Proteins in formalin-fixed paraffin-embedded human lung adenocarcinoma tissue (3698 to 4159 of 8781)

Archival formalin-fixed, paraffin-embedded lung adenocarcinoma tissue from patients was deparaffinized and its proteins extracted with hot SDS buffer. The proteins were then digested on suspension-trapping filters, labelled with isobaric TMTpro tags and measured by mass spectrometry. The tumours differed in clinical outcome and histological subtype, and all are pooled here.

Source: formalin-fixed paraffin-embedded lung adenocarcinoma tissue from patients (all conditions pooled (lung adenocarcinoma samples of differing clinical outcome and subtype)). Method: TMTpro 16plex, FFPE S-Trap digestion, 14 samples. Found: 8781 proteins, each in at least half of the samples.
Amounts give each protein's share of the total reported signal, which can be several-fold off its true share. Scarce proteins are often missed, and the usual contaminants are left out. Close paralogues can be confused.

WTAP: 36 ppm; LTN1: 36 ppm; ITSN1: 36 ppm; DHTKD1: 36 ppm; SLC27A2: 36 ppm; BCAS1: 36 ppm; NT5DC1: 36 ppm; FRMD8: 36 ppm; GOSR1: 36 ppm; ALDH1A3: 36 ppm; ADGRE5: 36 ppm; HAPLN2: 36 ppm; TAB1: 36 ppm; MRPL27: 35 ppm; VKORC1L1: 35 ppm; AAAS: 35 ppm; RRP9: 35 ppm; MOXD1: 35 ppm; SUOX: 35 ppm; SCAF1: 35 ppm; OTUD4: 35 ppm.
NFU1: 35 ppm; PAFAH1B2: 35 ppm; MED1: 35 ppm; NDC1: 35 ppm; PPIP5K2: 35 ppm; TMX2: 35 ppm; NRP2: 35 ppm; CUTC: 35 ppm; CHMP7: 35 ppm; SMC2: 35 ppm; RBMXL1: 35 ppm; PITPNM1: 35 ppm; HAX1: 35 ppm; UBE2L6: 35 ppm; CTTNBP2NL: 35 ppm; TAX1BP3: 35 ppm; STAM2: 35 ppm; AOC1: 35 ppm; IGKV3D-15: 35 ppm; ASRGL1: 35 ppm; ARRB2: 35 ppm.
POLR1E: 35 ppm; TRIM33: 35 ppm; LMAN2L: 35 ppm; EPS8L1: 35 ppm; ARHGAP30: 35 ppm; MEAF6: 35 ppm; EPM2AIP1: 35 ppm; VAMP3: 35 ppm; RAB5B: 35 ppm; PYGM: 35 ppm; STX6: 35 ppm; ANAPC7: 35 ppm; SORT1: 35 ppm; TMCO1: 35 ppm; ACYP1: 35 ppm; SEPTIN10: 35 ppm; GGT7: 35 ppm; RNASEH2A: 35 ppm; CCDC91: 35 ppm; FBXL18: 35 ppm; MSR1: 35 ppm.
POLD2: 35 ppm; OTUD6B: 35 ppm; GPAA1: 35 ppm; CCDC90B: 35 ppm; DGLUCY: 35 ppm; MRPL10: 35 ppm; WDR55: 35 ppm; TACC1: 35 ppm; SNX15: 35 ppm; RNF114: 35 ppm; IGHV1-18: 35 ppm; PCF11: 35 ppm; GNPAT: 35 ppm; UBE2R2: 35 ppm; EPHX2: 34 ppm; S100A14: 34 ppm; MTHFR: 34 ppm; PRKCB: 34 ppm; RFC1: 34 ppm; MAP4K5: 34 ppm; INTS4: 34 ppm.
LPGAT1: 34 ppm; ANKZF1: 34 ppm; PKP1: 34 ppm; DOCK4: 34 ppm; OAS1: 34 ppm; CRABP1: 34 ppm; SPN: 34 ppm; MTMR9: 34 ppm; HDDC3: 34 ppm; RIDA: 34 ppm; MARCKSL1: 34 ppm; COQ8A: 34 ppm; EXOSC1: 34 ppm; PHKG2: 34 ppm; AP1G2: 34 ppm; ZNF326: 34 ppm; SRXN1: 34 ppm; USP34: 34 ppm; IGLV1-40: 34 ppm; SPAST: 34 ppm; SMC4: 34 ppm.
NHERF2: 34 ppm; TSC2: 34 ppm; RNASET2: 34 ppm; TELO2: 34 ppm; GGCX: 34 ppm; PPP1R2: 34 ppm; EMC8: 34 ppm; HSD17B8: 34 ppm; DDX52: 34 ppm; SFXN2: 34 ppm; TIMM9: 34 ppm; CBR4: 34 ppm; EXOSC5: 34 ppm; TRIM26: 34 ppm; LY75: 34 ppm; BCR: 34 ppm; PLCB2: 34 ppm; MLKL: 34 ppm; PPP1R8: 34 ppm; AMPH: 34 ppm; BAZ2A: 34 ppm.
UTP15: 34 ppm; FCN3: 34 ppm; STEAP3: 34 ppm; ERGIC2: 34 ppm; MRPL16: 34 ppm; SEC14L2: 34 ppm; RPUSD3: 34 ppm; RNF214: 33 ppm; BCAR1: 33 ppm; CADM4: 33 ppm; VRK1: 33 ppm; POFUT1: 33 ppm; NUDT19: 33 ppm; MGMT: 33 ppm; LAMP3: 33 ppm; AS3MT: 33 ppm; STX18: 33 ppm; TNPO2: 33 ppm; SLC44A2: 33 ppm; TRIM38: 33 ppm; NDRG3: 33 ppm.
PDE4DIP: 33 ppm; COX7B: 33 ppm; ISCA2: 33 ppm; NLE1: 33 ppm; LAMTOR3: 33 ppm; RAB6B: 33 ppm; TBC1D22A: 33 ppm; TMEM14C: 33 ppm; RABAC1: 33 ppm; WDR43: 33 ppm; SYP: 33 ppm; KIAA2013: 33 ppm; DRAP1: 33 ppm; EIPR1: 33 ppm; SON: 33 ppm; SLC12A9: 33 ppm; THG1L: 33 ppm; MFAP2: 33 ppm; SLC27A3: 33 ppm; PPFIA1: 33 ppm; SYTL1: 33 ppm.
MGLL: 33 ppm; ACTR10: 33 ppm; ACOT8: 33 ppm; ARFIP2: 33 ppm; ARHGAP27: 33 ppm; PFDN5: 33 ppm; DCAF13: 33 ppm; PTRH2: 33 ppm; F10: 33 ppm; CCZ1B: 33 ppm; SYNRG: 33 ppm; IGHV3-43D: 33 ppm; SERPINA5: 33 ppm; SLIT1: 33 ppm; CTHRC1: 33 ppm; BMS1: 33 ppm; OSBPL9: 32 ppm; CD276: 32 ppm; ENPP4: 32 ppm; TCEA3: 32 ppm; GPCPD1: 32 ppm.
DPH5: 32 ppm; HSPB8: 32 ppm; PPP1R37: 32 ppm; CWC22: 32 ppm; TUBB1: 32 ppm; TMEM70: 32 ppm; MSH3: 32 ppm; INPP1: 32 ppm; MTM1: 32 ppm; ISOC2: 32 ppm; KGD4: 32 ppm; MBLAC2: 32 ppm; TM9SF1: 32 ppm; GALNT1: 32 ppm; IMPACT: 32 ppm; QPCTL: 32 ppm; PEX1: 32 ppm; DNAJC5: 32 ppm; EIF1: 32 ppm; GATD1: 32 ppm; DMAP1: 32 ppm.
PRUNE1: 32 ppm; PTX3: 32 ppm; YTHDF2: 32 ppm; HSF1: 32 ppm; CCDC12: 32 ppm; TMTC3: 32 ppm; PDCL3: 32 ppm; FAM177A1: 32 ppm; GPC4: 32 ppm; MRPS11: 32 ppm; CSTF2T: 32 ppm; EXD2: 32 ppm; SLC35B2: 32 ppm; DHRS11: 32 ppm; PRKRIP1: 32 ppm; TSPYL5: 32 ppm; MICOS13: 32 ppm; MRPL18: 32 ppm; CYP2S1: 32 ppm; RPS29: 32 ppm; HPS6: 32 ppm.
NUBP2: 32 ppm; MAP2K3: 32 ppm; NME7: 32 ppm; TMT1B: 31 ppm; INTS6: 31 ppm; RAB2B: 31 ppm; TXNL4A: 31 ppm; CAMK2A: 31 ppm; ABCC4: 31 ppm; PTGS1: 31 ppm; IKBKB: 31 ppm; UTP6: 31 ppm; UBE2J1: 31 ppm; SLC27A4: 31 ppm; CNOT10: 31 ppm; AAR2: 31 ppm; TGFB1: 31 ppm; TOM1L2: 31 ppm; CHMP2B: 31 ppm; BCL2L1: 31 ppm; RCOR1: 31 ppm.
SAP30BP: 31 ppm; SERPINB10: 31 ppm; CFAP20: 31 ppm; SF3B5: 31 ppm; NUDT3: 31 ppm; DLGAP4: 31 ppm; CIAO1: 31 ppm; HYPK: 31 ppm; AKT2: 31 ppm; ANO10: 31 ppm; GALT: 31 ppm; NLRP2: 31 ppm; PRKD2: 31 ppm; RALGAPA2: 31 ppm; VIPAS39: 31 ppm; GSTT1: 31 ppm; SLC33A1: 31 ppm; TIMM23: 31 ppm; ACYP2: 31 ppm; TMEM245: 31 ppm; QTRT1: 31 ppm.
CLPTM1L: 31 ppm; RDH13: 31 ppm; CNRIP1: 31 ppm; UBR2: 31 ppm; PIGK: 31 ppm; OGFOD3: 31 ppm; NSUN5: 31 ppm; SEPTIN5: 31 ppm; PAWR: 31 ppm; COMMD9: 31 ppm; NR3C1: 31 ppm; ANKRD28: 31 ppm; GDAP1: 31 ppm; PFKFB3: 31 ppm; ANKRD17: 31 ppm; NOB1: 31 ppm; RAB27B: 30 ppm; MEMO1: 30 ppm; TMEM263: 30 ppm; MAX: 30 ppm; AHR: 30 ppm.
ARID1B: 30 ppm; RETN: 30 ppm; TIMM17B: 30 ppm; TAF5: 30 ppm; SERPINE2: 30 ppm; SEPTIN4: 30 ppm; GALNT3: 30 ppm; MIDEAS: 30 ppm; ISY1: 30 ppm; OSBPL1A: 30 ppm; RIMOC1: 30 ppm; PARD3: 30 ppm; TSC22D4: 30 ppm; RHOT1: 30 ppm; CMPK2: 30 ppm; UTP3: 30 ppm; RTN4: 30 ppm; PRKG1: 30 ppm; TRIM32: 30 ppm; RAI1: 30 ppm; RPRD1A: 30 ppm.
NOP14: 30 ppm; DCAF8: 30 ppm; WDHD1: 30 ppm; TMEM192: 30 ppm; FCGR1A: 30 ppm; NCF1: 30 ppm; SELENOT: 30 ppm; REEP6: 30 ppm; AGO1: 30 ppm; VPS8: 30 ppm; WDR45B: 30 ppm; ZC3HC1: 30 ppm; SCAF11: 30 ppm; MRPL23: 30 ppm; RDH10: 30 ppm; FABP7: 30 ppm; DYNLL2: 30 ppm; ATP2B1: 30 ppm; CEP170B: 30 ppm; BRK1: 30 ppm; LUC7L: 30 ppm.
RMC1: 30 ppm; CACNA2D2: 30 ppm; BICD2: 30 ppm; PLEKHA7: 30 ppm; IRAK4: 30 ppm; MPHOSPH10: 30 ppm; XPC: 30 ppm; TRPM4: 30 ppm; HNRNPU: 30 ppm; TIMMDC1: 30 ppm; ABRAXAS2: 30 ppm; CNOT2: 30 ppm; NR2C2AP: 30 ppm; SLAIN1: 30 ppm; APOL3: 30 ppm; PRKAB1: 30 ppm; FAM162A: 30 ppm; TMF1: 30 ppm; NAIP: 30 ppm; PELO: 30 ppm; MPHOSPH6: 30 ppm.
HPGD: 30 ppm; KDM2A: 30 ppm; TDRD15: 30 ppm; LYRM4: 30 ppm; METTL17: 30 ppm; TRIP4: 30 ppm; ABCD1: 30 ppm; CXCL17: 30 ppm; CCDC51: 29 ppm; ITGA7: 29 ppm; NCAPD2: 29 ppm; SPEN: 29 ppm; COL8A1: 29 ppm; TIMM21: 29 ppm; RAB11FIP5: 29 ppm; NOL11: 29 ppm; DMTN: 29 ppm; CA4: 29 ppm; USP48: 29 ppm; PTGS2: 29 ppm; PLEKHA1: 29 ppm.
SDR39U1: 29 ppm; NT5DC3: 29 ppm; IKBIP: 29 ppm; HGH1: 29 ppm; SLAIN2: 29 ppm; MLPH: 29 ppm; MBD2: 29 ppm; JMJD6: 29 ppm; POLR3C: 29 ppm; DNAJB12: 29 ppm; MEAK7: 29 ppm; TMC5: 29 ppm; EML1: 29 ppm; BABAM1: 29 ppm; B3GNT7: 29 ppm, detected in 11 of 14; C7orf25: 29 ppm; MEF2D: 29 ppm; IGLV3-19: 29 ppm; RFC3: 29 ppm; MRPS24: 29 ppm; DDX47: 29 ppm.
MICALL2: 29 ppm; PCBD2: 29 ppm; VSNL1: 29 ppm; PM20D2: 29 ppm; CNTNAP1: 29 ppm; EPB41L2: 29 ppm; TOMM22: 29 ppm; EDC3: 29 ppm; PKP4: 29 ppm; MYO6: 29 ppm; BCCIP: 29 ppm; SDAD1: 29 ppm; JAK1: 29 ppm; TRAPPC10: 29 ppm; CHM: 29 ppm; MRPS30: 29 ppm; BUD31: 29 ppm; TGOLN2: 29 ppm; STXBP5: 29 ppm; SCFD2: 29 ppm; DCAF6: 29 ppm.
TMEM41B: 29 ppm; NIP7: 29 ppm; MVK: 29 ppm; ZNF598: 29 ppm; TMBIM1: 29 ppm; AFDN: 29 ppm; GRAMD1A: 29 ppm; SIGIRR: 29 ppm; PNPLA8: 29 ppm; CDC23: 29 ppm; MLF2: 28 ppm; RPS6KB1: 28 ppm; COMMD3: 28 ppm; PRAF2: 28 ppm; NKX2-1: 28 ppm; DDX10: 28 ppm; NAV1: 28 ppm; AFG2A: 28 ppm; NAA35: 28 ppm; SOAT1: 28 ppm; UNK: 28 ppm.
EFR3A: 28 ppm; DNAAF10: 28 ppm; MMTAG2: 28 ppm; SPG21: 28 ppm; ZNF622: 28 ppm; KRI1: 28 ppm; TCEAL3: 28 ppm; IGLV8-61: 28 ppm; SLPI: 28 ppm; ICAM3: 28 ppm; MUC4: 28 ppm; PHAX: 28 ppm; ERMN: 28 ppm; NEDD8: 28 ppm; SYN2: 28 ppm; TXNDC9: 28 ppm; BACC1: 28 ppm; EGLN1: 28 ppm; TBC1D10A: 28 ppm; DHRS3: 28 ppm; PI4KB: 28 ppm.